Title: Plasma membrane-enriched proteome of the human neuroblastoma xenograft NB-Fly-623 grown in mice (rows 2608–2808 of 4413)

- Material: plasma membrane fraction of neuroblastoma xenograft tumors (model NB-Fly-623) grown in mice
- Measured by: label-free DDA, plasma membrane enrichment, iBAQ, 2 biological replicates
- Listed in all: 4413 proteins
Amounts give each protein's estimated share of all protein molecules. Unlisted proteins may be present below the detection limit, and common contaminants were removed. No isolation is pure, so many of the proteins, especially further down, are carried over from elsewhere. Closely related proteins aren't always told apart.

rank	gene_name	abundance (ppm)	seen_in	known_location
2608	KIFC1	14	2/2	nucleus and cytoplasm
2609	PPP2R5C	14	2/2	nucleus and chromosome
2610	EIF3J	14	2/2	cytoplasm
2611	PSME3IP1	14	2/2	nucleus
2612	ME2	14	2/2	mitochondrion
2613	PCDHB16	13	2/2	membrane
2614	MTFR1L	13	2/2	mitochondrion
2615	NUBP2	13	2/2	nucleus and cytoplasm
2616	VMA12	13	2/2	cytoplasmic vesicle and copi-coated vesicle membrane
2617	NAA50	13	2/2	cytoplasm and nucleus
2618	RGS19	13	2/2	membrane
2619	SLC36A4	13	2/2	lysosome
2620	ACHE	13	2/2	synapse and secreted
2621	SF3B1	13	2/2	nucleus
2622	ACTR10	13	2/2	cytoplasm and cytoskeleton
2623	THAP4	13	2/2	cytoplasm and nucleus
2624	SDF2L1	13	2/2	endoplasmic reticulum
2625	GLCCI1	13	2/2	
2626	DNAJC19	13	2/2	mitochondrion
2627	PGAM2	13	2/2	
2628	SSBP1	13	1/2	mitochondrion
2629	TMEM259	13	2/2	endoplasmic reticulum
2630	SART3	13	2/2	nucleus and nucleoplasm
2631	RBM12	13	2/2	nucleus
2632	NT5C	13	2/2	cytoplasm
2633	CBR3	13	2/2	cytoplasm
2634	GPAT4	13	2/2	endoplasmic reticulum
2635	DUSP12	13	2/2	nucleus and cytoplasm
2636	B9D2	13	2/2	cytoplasm and cytoskeleton
2637	STK39	13	2/2	cytoplasm and nucleus
2638	SEC16A	13	2/2	endoplasmic reticulum and Golgi
2639	DRG1	13	2/2	nucleus and cytoplasm
2640	COX15	13	2/2	mitochondrion
2641	STXBP5L	13	2/2	cytoplasm and cell membrane
2642	FBLL1	13	2/2	nucleus and nucleolus
2643	DTNA	13	2/2	cytoplasm and synapse
2644	NAGA	13	2/2	lysosome
2645	NOP56	13	2/2	nucleus and nucleolus
2646	SLC25A4	13	2/2	mitochondrion and membrane
2647	ECPAS	13	2/2	endoplasmic reticulum and endosome
2648	FMNL1	13	2/2	cytoplasm and cell membrane
2649	NPLOC4	13	2/2	cytoplasm and cytosol
2650	PYM1	13	2/2	cytoplasm and nucleus
2651	RNMT	13	2/2	nucleus
2652	SYT17	13	2/2	membrane
2653	QTRT1	13	2/2	cytoplasm and mitochondrion
2654	ANKLE2	13	2/2	endoplasmic reticulum
2655	NHSL2	13	2/2	
2656	SF1	13	2/2	nucleus
2657	GTSF1	13	2/2	cytoplasm
2658	UQCC1	13	2/2	mitochondrion and cytoplasmic vesicle
2659	PEDS1	13	1/2	endoplasmic reticulum
2660	PEX3	13	2/2	peroxisome
2661	FERMT2	13	2/2	cytoplasm and cell cortex
2662	FAM234B	13	2/2	membrane and Golgi
2663	OXA1L	13	2/2	mitochondrion
2664	CTSA	13	2/2	lysosome
2665	SDHC	13	1/2	mitochondrion
2666	DHRS13	13	2/2	secreted
2667	SMC1A	12	2/2	nucleus and chromosome
2668	TIMM29	12	2/2	mitochondrion
2669	RAB4B	12	2/2	cell membrane and early endosome membrane
2670	UNC119B	12	2/2	cell projection and cilium
2671	HOOK3	12	2/2	cytoplasm and cytoskeleton
2672	SKIC8	12	2/2	nucleus and cytoplasm
2673	G6PD	12	2/2	cytoplasm and cytosol
2674	DNAH5	12	1/2	cytoplasm and cytoskeleton
2675	KDM1A	12	2/2	nucleus and chromosome
2676	NUP88	12	2/2	nucleus and nuclear pore complex
2677	AAK1	12	2/2	cell membrane and membrane
2678	RAB32	12	2/2	mitochondrion and cytoplasmic vesicle
2679	FN3KRP	12	1/2	
2680	SEC23IP	12	2/2	cytoplasmic vesicle and copii-coated vesicle membrane
2681	PPFIA1	12	2/2	cytoplasm and cell cortex
2682	DNAJC10	12	2/2	endoplasmic reticulum
2683	VPS35L	12	2/2	membrane and endosome
2684	GAR1	12	1/2	nucleus and nucleolus
2685	CUX1	12	2/2	Golgi
2686	CCDC93	12	2/2	early endosome
2687	FLII	12	2/2	nucleus and cytoplasm
2688	LDLR	12	2/2	cell membrane and membrane
2689	HSPBP1	12	2/2	
2690	UBL4A	12	2/2	cytoplasm and cytosol
2691	GOPC	12	2/2	cytoplasm and Golgi
2692	RMND1	12	2/2	mitochondrion
2693	RNF126	12	1/2	cytoplasm and nucleus
2694	XRN2	12	2/2	nucleus and nucleolus
2695	OPTN	12	2/2	cytoplasm and perinuclear region
2696	BMPR2	12	2/2	cell membrane
2697	ASF1A	12	2/2	nucleus and chromosome
2698	PTBP3	12	2/2	
2699	JAK1	12	2/2	endomembrane system
2700	PTPN2	12	2/2	endoplasmic reticulum and nucleus
2701	CCDC22	12	2/2	endosome and cytoplasm
2702	ABRAXAS2	12	2/2	cytoplasm and nucleus
2703	PRKACB	12	1/2	cytoplasm and cell membrane
2704	NUTF2	12	1/2	cytoplasm and cytosol
2705	ISLR2	12	2/2	cell membrane
2706	SLC18A2	12	2/2	cytoplasmic vesicle and secretory vesicle
2707	TRAPPC1	12	2/2	Golgi and endoplasmic reticulum
2708	SYT7	12	2/2	cell membrane and presynaptic cell membrane
2709	PNMA2	12	2/2	nucleus and nucleolus
2710	AAMP	12	2/2	cell membrane and cytoplasm
2711	PPM1A	12	2/2	nucleus and cytoplasm
2712	VIPAS39	12	1/2	cytoplasm and cytoplasmic vesicle
2713	PPP2R5B	12	2/2	cytoplasm
2714	CRK	12	2/2	cytoplasm and cell membrane
2715	MGMT	12	2/2	nucleus
2716	RUNDC3B	12	2/2	
2717	BABAM1	12	2/2	cytoplasm and nucleus
2718	ARMCX1	12	2/2	mitochondrion
2719	SERPINC1	12	2/2	secreted and extracellular space
2720	PITPNA	11	2/2	cytoplasm and nucleus
2721	LIMD2	11	1/2	cytoplasm and nucleus
2722	ALG10B/ALG10	11	2/2	endoplasmic reticulum
2723	DESI2	11	1/2	cytoplasm
2724	FABP3	11	2/2	cytoplasm
2725	FN3K	11	2/2	
2726	SNRPB2	11	2/2	nucleus
2727	TIMM17B	11	2/2	mitochondrion
2728	ADGRL1	11	2/2	cell membrane and cell projection
2729	EIF2B5	11	2/2	cytoplasm and cytosol
2730	HS1BP3	11	2/2	
2731	SLC35A2	11	2/2	endoplasmic reticulum and Golgi
2732	VPS16	11	2/2	late endosome membrane and lysosome
2733	SLC35D3	11	2/2	cytoplasmic vesicle and secretory vesicle
2734	RUFY1	11	2/2	early endosome membrane
2735	SCYL2	11	2/2	cytoplasmic vesicle and clathrin-coated vesicle
2736	AFG3L2	11	2/2	mitochondrion
2737	SLC25A17	11	2/2	cytoplasm and peroxisome
2738	PIGT	11	2/2	endoplasmic reticulum
2739	CNOT1	11	2/2	cytoplasm and p-body
2740	CHRM3	11	2/2	cell membrane and postsynaptic cell membrane
2741	P4HA2	11	2/2	endoplasmic reticulum
2742	ECE1	11	2/2	cell membrane
2743	PDZD11	11	1/2	secreted and cytoplasm
2744	ACAD9	11	2/2	mitochondrion
2745	GPC6	11	2/2	cell membrane and secreted
2746	ELAVL1	11	2/2	cytoplasm and nucleus
2747	ZDHHC20	11	2/2	Golgi and cell membrane
2748	PDHA1	11	1/2	mitochondrion
2749	RIDA	11	2/2	cytoplasm and nucleus
2750	TRAPPC6B	11	2/2	Golgi and endoplasmic reticulum
2751	PRPSAP2	11	2/2	
2752	EXOC1	11	2/2	midbody and midbody ring
2753	LSM14B	11	2/2	cytoplasm and cytoplasmic ribonucleoprotein granule
2754	ZDHHC7	11	2/2	Golgi
2755	USE1	11	2/2	endoplasmic reticulum
2756	TBC1D23	11	2/2	Golgi and cytoplasmic vesicle
2757	ERLEC1	11	2/2	endoplasmic reticulum
2758	CNNM2	11	2/2	cell membrane
2759	SLC43A3	11	2/2	basolateral cell membrane
2760	NPR2	11	2/2	cell membrane
2761	NELFCD	11	2/2	nucleus
2762	MGRN1	11	2/2	early endosome and cytoplasm
2763	ADCY9	11	2/2	cell membrane
2764	TPST1	11	2/2	Golgi
2765	PDXK	11	2/2	cytoplasm and cytosol
2766	PELO	11	2/2	cytoplasm
2767	P4HA1	11	2/2	endoplasmic reticulum
2768	CDV3	11	2/2	cytoplasm
2769	ACE	11	2/2	cell membrane and cytoplasm
2770	HCCS	11	2/2	mitochondrion and membrane
2771	MRPL11	11	2/2	mitochondrion
2772	SBDS	11	2/2	cytoplasm and nucleus
2773	BZW2	11	2/2	cytoplasm
2774	GALC	11	2/2	lysosome
2775	NFASC	11	2/2	cell membrane and cell junction
2776	PIGW	11	1/2	endoplasmic reticulum
2777	C6orf89	11	2/2	Golgi and midbody
2778	SH3BP5L	11	2/2	
2779	CLMN	11	2/2	membrane
2780	RFFL	11	2/2	cytoplasm and cytosol
2781	MYCBP	11	1/2	cytoplasm and nucleus
2782	GRN	11	2/2	secreted and lysosome
2783	TMEM65	11	1/2	cell membrane and mitochondrion
2784	RFC4	11	2/2	nucleus
2785	PRP4K	11	2/2	nucleus and chromosome
2786	CSTF2	11	2/2	nucleus
2787	ASAH1	11	2/2	lysosome and secreted
2788	CCDC85C	11	2/2	cell junction and tight junction
2789	EXOSC3	11	2/2	cytoplasm and nucleus
2790	PDXDC1	11	2/2	
2791	CTNNBL1	11	2/2	nucleus and cytoplasm
2792	HERC4	11	2/2	cytoplasm and cytosol
2793	KPNA4	11	2/2	cytoplasm and nucleus
2794	CAMK1D	10	2/2	cytoplasm and nucleus
2795	SLC1A3	10	2/2	cell membrane
2796	TRA2B	10	1/2	nucleus
2797	MMS19	10	2/2	nucleus and cytoplasm
2798	SHC1	10	2/2	cytoplasm and cell junction
2799	MT-ND1	10	1/2	mitochondrion
2800	ABCB7	10	2/2	mitochondrion
2801	TEX264	10	2/2	endoplasmic reticulum and cytoplasmic vesicle
2802	MICAL1	10	2/2	cytoplasm and cytoskeleton
2803	ARRB1	10	2/2	cytoplasm and nucleus
2804	AKT3	10	2/2	nucleus and cytoplasm
2805	ADI1	10	1/2	cytoplasm and nucleus
2806	XK	10	2/2	endoplasmic reticulum
2807	WASHC5	10	2/2	cytoplasm and cytosol
2808	MPC2	10	2/2	mitochondrion